# Oryza sativa OSJNBa0091D06.15, Elongation factor G, mitochondrial [Q7XQQ7]

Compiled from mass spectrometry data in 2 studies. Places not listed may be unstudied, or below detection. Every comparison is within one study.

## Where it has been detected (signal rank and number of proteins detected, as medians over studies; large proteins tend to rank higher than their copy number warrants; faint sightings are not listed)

  leaf: rank 1300 of 7700 (2 studies, 1100 to 1400)
  seed: rank 3200 of 6000 (1 study)

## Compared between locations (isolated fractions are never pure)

  Oryza sativa | seed vs leaf | 3.2× lower (n=3)